# Dnai1 (Dynein axonemal intermediate chain 1) in Rattus norvegicus

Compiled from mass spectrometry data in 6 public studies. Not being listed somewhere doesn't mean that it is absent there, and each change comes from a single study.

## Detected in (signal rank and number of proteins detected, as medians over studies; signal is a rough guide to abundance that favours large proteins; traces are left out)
* ependymal cells	no. 730 of 1100 (1 study)
* spleen	no. 1300 of 2600 (1 study)
* brain	no. 2000 of 2800 (1 study)
* kidney	no. 2800 of 5100 (1 study)
* lung	no. 4300 of 7600 (2 studies, 1800 to 6700)
* testis	no. 3900 of 5600 (1 study)

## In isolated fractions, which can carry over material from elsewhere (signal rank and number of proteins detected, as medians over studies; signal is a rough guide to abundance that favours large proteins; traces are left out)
* spermatids, manchette	no. 210 of 1700 (1 study)

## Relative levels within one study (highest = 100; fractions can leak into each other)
* lung 100, kidney 52, testis 30

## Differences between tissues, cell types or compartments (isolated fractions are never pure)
* lung vs kidney [Rattus norvegicus]: 1.8× higher (n=4)
* testis vs liver, both fresh frozen [Rattus norvegicus]: 7.1× lower (n=4)